== Sus scrofa VPS45 – Vacuolar protein sorting 45 homolog [A0A287ATM9] ==

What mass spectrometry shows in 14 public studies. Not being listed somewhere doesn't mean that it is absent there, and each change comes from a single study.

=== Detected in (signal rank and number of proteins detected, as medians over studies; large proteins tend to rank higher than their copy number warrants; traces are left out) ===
* pituitary gland — rank 1500 of 6400 (1 study)
* cerebral cortex — rank 1300 of 4600 (1 study)
* caudate nucleus — rank 1500 of 5100 (1 study)
* anterior pituitary cells — rank 1700 of 6400 (1 study)
* oocytes — rank 970 of 1700 (1 study)
* distal colon — rank 1400 of 3200 (1 study)
* jejunum — rank 1400 of 3500 (1 study)
* left atrium — rank 1900 of 5200 (1 study)
* right atrium — rank 1900 of 5200 (1 study)
* lung — rank 2100 of 6100 (1 study)
* stomach pylorus — rank 1600 of 3000 (1 study)
* liver — rank 2200 of 5600 (1 study)
* right ventricle — rank 2100 of 5000 (1 study)
* ileum — rank 1700 of 3300 (1 study)
* left ventricle — rank 2100 of 5000 (1 study)
* duodenum — rank 1900 of 3500 (1 study)
* pancreatic ductal organoids — rank 3000 of 8300 (1 study)
* pancreas — rank 2700 of 6500 (2 studies, 2200 to 3100)
* lung — rank 2400 of 4600 (1 study)
* proximal colon — rank 2100 of 3500 (1 study)
* endometrium — rank 2700 of 5100 (1 study)
* longissimus dorsi muscle — rank 3400 of 5100 (1 study)